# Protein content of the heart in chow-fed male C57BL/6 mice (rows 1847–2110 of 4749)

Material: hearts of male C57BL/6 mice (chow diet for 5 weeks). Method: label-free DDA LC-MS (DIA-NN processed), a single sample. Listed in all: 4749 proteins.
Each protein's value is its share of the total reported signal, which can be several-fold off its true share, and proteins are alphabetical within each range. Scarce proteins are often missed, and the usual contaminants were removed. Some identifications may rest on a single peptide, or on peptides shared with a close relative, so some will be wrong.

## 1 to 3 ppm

| Gene | Protein id | Name |
| --- | --- | --- |
| Abat | P61922 | 4-aminobutyrate aminotransferase, mitochondrial |
| Abhd16a | Q9Z1Q2 | Phosphatidylserine lipase ABHD16A |
| Actr3b/Actr3 | Q641P0 | Actin-related protein 3B |
| Adar | Q99MU3 | Double-stranded RNA-specific adenosine deaminase |
| Adck1 | Q9D0L4 | AarF domain-containing protein kinase 1 |
| Adi1 | Q99JT9 | Acireductone dioxygenase |
| Afg2a/Katnal2 | Q3UMC0 | ATPase family gene 2 protein homolog A |
| Aga | Q64191 | N(4)-(beta-N-acetylglucosaminyl)-L-asparaginase |
| Aimp2 | Q8R010 | Aminoacyl tRNA synthase complex-interacting multifunctional protein 2 |
| Aip | O08915 | AH receptor-interacting protein |
| Anxa4/Anxa6 | P97429 | Annexin A4 |
| Apex1 | P28352 | DNA repair nuclease/redox regulator APEX1 |
| Apob | E9Q414 | Apolipoprotein B-100 |
| Apom | Q9Z1R3 | Apolipoprotein M |
| Arid3b | Q9Z1N7 | AT-rich interactive domain-containing protein 3B |
| Arpc1a | Q9R0Q6 | Actin-related protein 2/3 complex subunit 1A |
| Ass1 | P16460 | Argininosuccinate synthase |
| Atp6v1e1 | P50518 | V-type proton ATPase subunit E 1 |
| Atpaf2 | Q91YY4 | ATP synthase mitochondrial F1 complex assembly factor 2 |
| Atxn10 | P28658 | Ataxin-10 |
| Baz2a | Q91YE5 | Bromodomain adjacent to zinc finger domain protein 2A |
| Bckdk | O55028 | Branched-chain alpha-ketoacid dehydrogenase kinase |
| Bst2 | Q8R2Q8 | Bone marrow stromal antigen 2 |
| C8b | Q8BH35 | Complement component C8 beta chain |
| Ca14 | Q9WVT6 | Carbonic anhydrase 14 |
| Cacybp | Q9CXW3 | Calcyclin-binding protein |
| Camk1d/Camk1 | Q8BW96 | Calcium/calmodulin-dependent protein kinase type 1D |
| Cav2 | Q9WVC3 | Caveolin-2 |
| Cbr3 | Q8K354 | Carbonyl reductase [NADPH] 3 |
| Ccar2 | Q8VDP4 | Cell cycle and apoptosis regulator protein 2 |
| Ccn2 | P29268 | CCN family member 2 |
| Cd2ap | Q9JLQ0 | CD2-associated protein |
| Cd5l | Q9QWK4 | CD5 antigen-like |
| Cfp | P11680 | Properdin |
| Chmp1a | Q921W0 | Charged multivesicular body protein 1a |
| Chmp4c/Chmp4b | Q9D7F7 | Charged multivesicular body protein 4c |
| Clic6/Clic4/Clic5 | Q8BHB9 | Chloride intracellular channel protein 6 |
| Cops7a | Q9CZ04 | COP9 signalosome complex subunit 7a |
| Coq10b | Q3THF9 | Coenzyme Q-binding protein COQ10 homolog B, mitochondrial |
| Coro1a | O89053 | Coronin-1A |
| Coro1c | Q9WUM4 | Coronin-1C |
| Coro6 | Q920M5 | Coronin-6 |
| Cotl1 | Q9CQI6 | Coactosin-like protein |
| Cox7a2l | Q61387 | Cytochrome c oxidase subunit 7A2-like, mitochondrial |
| Cpn1 | Q9JJN5 | Carboxypeptidase N catalytic chain |
| Cpq | Q9WVJ3 | Carboxypeptidase Q |
| Crocc | Q8CJ40 | Rootletin |
| Csad | Q9DBE0 | Cysteine sulfinic acid decarboxylase |
| Cspg4 | Q8VHY0 | Chondroitin sulfate proteoglycan 4 |
| Ctsz | Q9WUU7 | Cathepsin Z |
| Cyb5r1 | Q9DB73 | NADH-cytochrome b5 reductase 1 |
| Cyp2u1 | Q9CX98 | Cytochrome P450 2U1 |
| Dazap1 | Q9JII5 | DAZ-associated protein 1 |
| Dennd5a | Q6PAL8 | DENN domain-containing protein 5A |
| Dhrs1 | Q99L04 | Dehydrogenase/reductase SDR family member 1 |
| Dnajb2 | Q9QYI5 | DnaJ homolog subfamily B member 2 |
| Dnlz | Q9D113 | DNL-type zinc finger protein |
| Dpp4 | P28843 | Dipeptidyl peptidase 4 |
| Drap1 | Q9D6N5 | Dr1-associated corepressor |
| Dync1i2 | O88487 | Cytoplasmic dynein 1 intermediate chain 2 |
| Eif3e | P60229 | Eukaryotic translation initiation factor 3 subunit E |
| Eif3i | Q9QZD9 | Eukaryotic translation initiation factor 3 subunit I |
| Eif6 | O55135 | Eukaryotic translation initiation factor 6 |
| Enpp4 | Q8BTJ4 | Bis(5'-adenosyl)-triphosphatase enpp4 |
| Epdr1 | Q99M71 | Mammalian ependymin-related protein 1 |
| Ephb6 | O08644 | Ephrin type-B receptor 6 |
| F10 | O88947 | Coagulation factor X |
| F12 | Q80YC5 | Coagulation factor XII |
| Fam210a | Q8BGY7 | Protein FAM210A |
| Fam234a | Q8C0Z1 | Protein FAM234A |
| Fau | P62862 | Ubiquitin-like FUBI-ribosomal protein eS30 fusion protein |
| Fbln1 | Q08879 | Fibulin-1 |
| Fbn1 | Q61554 | Fibrillin-1 |
| Fdx2 | Q9CPW2 | Ferredoxin-2, mitochondrial |
| Fermt3 | Q8K1B8 | Fermitin family homolog 3 |
| Fkbp7 | O54998 | Peptidyl-prolyl cis-trans isomerase FKBP7 |
| Fmc1 | Q9CR13 | Protein FMC1 homolog |
| Fmo1 | P50285 | Flavin-containing monooxygenase 1 |
| Fn3k | Q9ER35 | Fructosamine-3-kinase |
| Gk | Q64516 | Glycerol kinase |
| Gmfb | Q9CQI3 | Glia maturation factor beta |
| Gna12/Gna13 | P27600 | Guanine nucleotide-binding protein subunit alpha-12 |
| Gng2 | P63213 | Guanine nucleotide-binding protein G(I)/G(S)/G(O) subunit gamma-2 |
| Gng5 | Q80SZ7 | Guanine nucleotide-binding protein G(I)/G(S)/G(O) subunit gamma-5 |
| Gorasp2 | Q99JX3 | Golgi reassembly-stacking protein 2 |
| Gpihbp1 | Q9D1N2 | Glycosylphosphatidylinositol-anchored high density lipoprotein-binding protein 1 |
| Gpld1 | O70362 | Phosphatidylinositol-glycan-specific phospholipase D |
| Gpx5/Gpx3 | P21765 | Epididymal secretory glutathione peroxidase |
| Grin3b | Q91ZU9 | Glutamate receptor ionotropic, NMDA 3B |
| H2-K1/H2-D1/H2-Q8/… | P01896 | H-2 class I histocompatibility antigen, alpha chain |
| Has1 | Q61647 | Hyaluronan synthase 1 |
| Hjv | Q7TQ32 | Hemojuvelin |
| Hnrnpdl | Q9Z130 | Heterogeneous nuclear ribonucleoprotein D-like |
| Hnrnpul2 | Q00PI9 | Heterogeneous nuclear ribonucleoprotein U-like protein 2 |
| Homer1 | Q9Z2Y3 | Homer protein homolog 1 |
| Hook3 | Q8BUK6 | Protein Hook homolog 3 |
| Hspb3 | Q9QZ57 | Heat shock protein beta-3 |
| Hsph1 | Q61699 | Heat shock protein 105 kDa |
| Htatip2 | Q9Z2G9 | Protein HTATIP2 |
| Huwe1 | Q7TMY8 | E3 ubiquitin-protein ligase HUWE1 |
| Iars1 | Q8BU30 | Isoleucine--tRNA ligase, cytoplasmic |
| Igfbp7 | Q61581 | Insulin-like growth factor-binding protein 7 |
| Ighv1-72/Ighv1-62-3/Ighv1-61 | P06328 | Ig heavy chain V region 1-72 |
| Itga1 | Q3V3R4 | Integrin alpha-1 |
| Itgb3 | O54890 | Integrin beta-3 |
| Itpripl1 | A2ASA8 | Inositol 1,4,5-trisphosphate receptor-interacting protein-like 1 |
| Jchain | P01592 | Immunoglobulin J chain |
| Kank2 | Q8BX02 | KN motif and ankyrin repeat domain-containing protein 2 |
| Khdrbs1 | Q60749 | KH domain-containing, RNA-binding, signal transduction-associated protein 1 |
| Kpna3 | O35344 | Importin subunit alpha-4 |
| Lamtor1 | Q9CQ22 | Ragulator complex protein LAMTOR1 |
| Lbh | Q9CX60 | Protein LBH |
| Lgals3 | P16110 | Galectin-3 |
| Lifr | P42703 | Leukemia inhibitory factor receptor |
| Lnpk | Q7TQ95 | Endoplasmic reticulum junction formation protein lunapark |
| Lrp1 | Q91ZX7 | Prolow-density lipoprotein receptor-related protein 1 |
| Lrrc47 | Q505F5 | Leucine-rich repeat-containing protein 47 |
| Lsm3 | P62311 | U6 snRNA-associated Sm-like protein LSm3 |
| Lsm8 | Q6ZWM4 | U6 snRNA-associated Sm-like protein LSm8 |
| Maip1 | Q8BHE8 | m-AAA protease-interacting protein 1, mitochondrial |
| Map2k4 | P47809 | Dual specificity mitogen-activated protein kinase kinase 4 |
| Marf1 | Q8BJ34 | Meiosis regulator and mRNA stability factor 1 |
| Mat2b | Q99LB6 | Methionine adenosyltransferase 2 subunit beta |
| Mcat | Q8R3F5 | Malonyl-CoA-acyl carrier protein transacylase, mitochondrial |
| Mcm6 | P97311 | DNA replication licensing factor MCM6 |
| Me2/Me3 | Q99KE1 | NAD-dependent malic enzyme, mitochondrial |
| Mmrn2 | A6H6E2 | Multimerin-2 |
| Mpz | P27573 | Myelin protein P0 |
| Mrpl1 | Q99N96 | Large ribosomal subunit protein uL1m |
| Mrpl39 | Q9JKF7 | Large ribosomal subunit protein mL39 |
| Mrpl49 | Q9CQ40 | Large ribosomal subunit protein mL49 |
| Mrpl55 | Q9CZ83 | Large ribosomal subunit protein mL55 |
| Mrps28 | Q9CY16 | Small ribosomal subunit protein bS1m |
| Mrps5 | Q99N87 | Small ribosomal subunit protein uS5m |
| Mrps6 | P58064 | Small ribosomal subunit protein bS6m |
| Mtcl1 | Q3UHU5 | Microtubule cross-linking factor 1 |
| Mtif2 | Q91YJ5 | Translation initiation factor IF-2, mitochondrial |
| Mtus2 | Q3UHD3 | Microtubule-associated tumor suppressor candidate 2 homolog |
| Mvp | Q9EQK5 | Major vault protein |
| Myg1 | Q9JK81 | MYG1 exonuclease |
| Myh14 | Q6URW6 | Myosin-14 |
| Mypn | Q5DTJ9 | Myopalladin |
| Nadk2 | Q8C5H8 | NAD kinase 2, mitochondrial |
| Ndufaf1 | Q9CWX2 | Complex I intermediate-associated protein 30, mitochondrial |
| Nectin4 | Q8R007 | Nectin-4 |
| Nes | Q6P5H2 | Nestin |
| Nherf1 | P70441 | Na(+)/H(+) exchange regulatory cofactor NHE-RF1 |
| Nhlrc2 | Q8BZW8 | NHL repeat-containing protein 2 |
| Nif3l1 | Q9EQ80 | NIF3-like protein 1 |
| Nnt | Q61941 | NAD(P) transhydrogenase, mitochondrial |
| Nptn | P97300 | Neuroplastin |
| Nsf | P46460 | Vesicle-fusing ATPase |
| Nt5c | Q9JM14 | 5'(3')-deoxyribonucleotidase, cytosolic type |
| Nudt3 | Q9JI46 | Diphosphoinositol polyphosphate phosphohydrolase 1 |
| Nudt6 | Q8CH40 | Nucleoside diphosphate-linked moiety X motif 6 |
| Nudt9 | Q8BVU5 | ADP-ribose pyrophosphatase, mitochondrial |
| Oas2 | E9Q9A9 | 2'-5'-oligoadenylate synthase 2 |
| Oma1 | Q9D8H7 | Metalloendopeptidase OMA1, mitochondrial |
| Ostf1 | Q62422 | Osteoclast-stimulating factor 1 |
| Paip1 | Q8VE62 | Polyadenylate-binding protein-interacting protein 1 |
| Pcbp3/Pcbp2 | P57722 | Poly(rC)-binding protein 3 |
| Pcsk1n | Q9QXV0 | ProSAAS |
| Pcyt2 | Q922E4 | Ethanolamine-phosphate cytidylyltransferase |
| Pdk3 | Q922H2 | [Pyruvate dehydrogenase (acetyl-transferring)] kinase isozyme 3, mitochondrial |
| Pecam1 | Q08481 | Platelet endothelial cell adhesion molecule |
| Pf4 | Q9Z126 | Platelet factor 4 |
| Pgm2 | Q7TSV4 | Phosphopentomutase |
| Phospho1 | Q8R2H9 | Phosphoethanolamine/phosphocholine phosphatase |
| Pithd1 | Q8BWR2 | PITH domain-containing protein 1 |
| Plaa | P27612 | Phospholipase A-2-activating protein |
| Plcd1 | Q8R3B1 | 1-phosphatidylinositol 4,5-bisphosphate phosphodiesterase delta-1 |
| Pnpt1 | Q8K1R3 | Polyribonucleotide nucleotidyltransferase 1, mitochondrial |
| Ppl | Q9R269 | Periplakin |
| Ppm1g | Q61074 | Protein phosphatase 1G |
| Ppp2r2a | Q6P1F6 | Serine/threonine-protein phosphatase 2A 55 kDa regulatory subunit B alpha isoform |
| Ppp3ca | P63328 | Protein phosphatase 3 catalytic subunit alpha |
| Ppp5c | Q60676 | Serine/threonine-protein phosphatase 5 |
| Prkaca | P05132 | cAMP-dependent protein kinase catalytic subunit alpha |
| Prkar2b/Prkar2a | P31324 | cAMP-dependent protein kinase type II-beta regulatory subunit |
| Prnp | P04925 | Major prion protein |
| Prodh | Q9WU79 | Proline dehydrogenase 1, mitochondrial |
| Prps1 | Q9D7G0 | Ribose-phosphate pyrophosphokinase 1 |
| Prune1 | Q8BIW1 | Exopolyphosphatase PRUNE1 |
| Psmb8 | P28063 | Proteasome subunit beta type-8 |
| Psme3 | P61290 | Proteasome activator complex subunit 3 |
| Purb | O35295 | Transcriptional regulator protein Pur-beta |
| Pxdn | Q3UQ28 | Peroxidasin homolog |
| Pycr3 | Q9DCC4 | Pyrroline-5-carboxylate reductase 3 |
| Rab15 | Q8K386 | Ras-related protein Rab-15 |
| Rab33b | O35963 | Ras-related protein Rab-33B |
| Rab35 | Q6PHN9 | Ras-related protein Rab-35 |
| Rab5b | P61021 | Ras-related protein Rab-5B |
| Rala/Ralb | P63321 | Ras-related protein Ral-A |
| Ranbp6/Ipo5 | Q8BIV3 | Ran-binding protein 6 |
| Rap1gds1 | E9Q912 | Rap1 GTPase-GDP dissociation stimulator 1 |
| Rbbp7 | Q60973 | Histone-binding protein RBBP7 |
| Rbbp9 | O88851 | Serine hydrolase RBBP9 |
| Rbpms2/Rbpms | Q8VC52 | RNA-binding protein with multiple splicing 2 |
| Rcn1 | Q05186 | Reticulocalbin-1 |
| Recql5 | Q8VID5 | ATP-dependent DNA helicase Q5 |
| Rgn | Q64374 | Regucalcin |
| Rnaset2a/Rnaset2b | C0HKG5 | Ribonuclease T2-A |
| Rpl28 | P41105 | Large ribosomal subunit protein eL28 |
| Rpl34 | Q9D1R9 | Large ribosomal subunit protein eL34 |
| Rpl36a | P83882 | Large ribosomal subunit protein eL42 |
| Rpn2 | Q9DBG6 | Dolichyl-diphosphooligosaccharide--protein glycosyltransferase subunit 2 |
| Rps23 | P62267 | Small ribosomal subunit protein uS12 |
| Rps29 | P62274 | Small ribosomal subunit protein uS14 |
| Safb2/Safb | Q80YR5 | Scaffold attachment factor B2 |
| Sec22b | O08547 | Vesicle-trafficking protein SEC22b |
| Sec31b | Q3TZ89 | Protein transport protein Sec31B |
| Septin9 | Q80UG5 | Septin-9 |
| Serpina10 | Q8R121 | Protein Z-dependent protease inhibitor |
| Sfxn3 | Q91V61 | Sideroflexin-3 |
| Slain2 | Q8CI08 | SLAIN motif-containing protein 2 |
| Slc12a7 | Q9WVL3 | Solute carrier family 12 member 7 |
| Slc25a22 | Q9D6M3 | Mitochondrial glutamate carrier 1 |
| Slc30a9 | Q5IRJ6 | Proton-coupled zinc antiporter SLC30A9, mitochondrial |
| Snrpd2 | P62317 | Small nuclear ribonucleoprotein Sm D2 |
| Snx1 | Q9WV80 | Sorting nexin-1 |
| Snx12 | O70493 | Sorting nexin-12 |
| Sparc | P07214 | SPARC |
| Spg7 | Q3ULF4 | Mitochondrial inner membrane m-AAA protease component paraplegin |
| Spryd4 | Q91WK1 | SPRY domain-containing protein 4 |
| Srrt | Q99MR6 | Serrate RNA effector molecule homolog |
| Steap4 | Q923B6 | Metalloreductase STEAP4 |
| Stk39 | Q9Z1W9 | STE20/SPS1-related proline-alanine-rich protein kinase |
| Stub1 | Q9WUD1 | E3 ubiquitin-protein ligase CHIP |
| Stx8 | O88983 | Syntaxin-8 |
| Sumo2 | P61957 | Small ubiquitin-related modifier 2 |
| Taf6l | Q8R2K4 | TAF6-like RNA polymerase II p300/CBP-associated factor-associated factor 65 kDa subunit 6L |
| Tbrg4 | Q91YM4 | FAST kinase domain-containing protein 4 |
| Tcea1 | P10711 | Transcription elongation factor A protein 1 |
| Timm10b | Q9WV96 | Mitochondrial import inner membrane translocase subunit Tim10 B |
| Tlr8/Opa1 | P58682 | Toll-like receptor 8 |
| Tmem38a | Q3TMP8 | Trimeric intracellular cation channel type A |
| Tmem43 | Q9DBS1 | Transmembrane protein 43 |
| Tmod3 | Q9JHJ0 | Tropomodulin-3 |
| Tmod4 | Q9JLH8 | Tropomodulin-4 |
| Tmx1 | Q8VBT0 | Thioredoxin-related transmembrane protein 1 |
| Tns2 | Q8CGB6 | Tensin-2 |
| Tomm22 | Q9CPQ3 | Mitochondrial import receptor subunit TOM22 homolog |
| Tpd52 | Q62393 | Tumor protein D52 |
| Tpr | F6ZDS4 | Nucleoprotein TPR |
| Trim28 | Q62318 | Transcription intermediary factor 1-beta |
| Trnt1 | Q8K1J6 | CCA tRNA nucleotidyltransferase 1, mitochondrial |
| Tstd3 | Q9D0B5 | Thiosulfate sulfurtransferase/rhodanese-like domain-containing protein 3 |
| Ube2d3/Ube2d2b/Ube2d2 | P61079 | Ubiquitin-conjugating enzyme E2 D3 |
| Ubl5 | Q9EPV8 | Ubiquitin-like protein 5 |
| Ubqln2 | Q9QZM0 | Ubiquilin-2 |
| Ubqln4 | Q99NB8 | Ubiquilin-4 |
| Ufd1 | P70362 | Ubiquitin recognition factor in ER-associated degradation protein 1 |
| Uggt1 | Q6P5E4 | UDP-glucose:glycoprotein glucosyltransferase 1 |
| Upf1 | Q9EPU0 | Regulator of nonsense transcripts 1 |
| Vamp8 | O70404 | Vesicle-associated membrane protein 8 |
| Vasp | P70460 | Vasodilator-stimulated phosphoprotein |
| Vcan | Q62059 | Versican core protein |
| Vldlr | P98156 | Very low-density lipoprotein receptor |
| Vps13c | Q8BX70 | Intermembrane lipid transfer protein VPS13C |
| Vps25 | Q9CQ80 | Vacuolar protein-sorting-associated protein 25 |
| Vti1b | O88384 | Vesicle transport through interaction with t-SNAREs homolog 1B |
| Wbp2 | P97765 | WW domain-binding protein 2 |
| Wfs1 | P56695 | Wolframin |
| Yars2 | Q8BYL4 | Tyrosine--tRNA ligase, mitochondrial |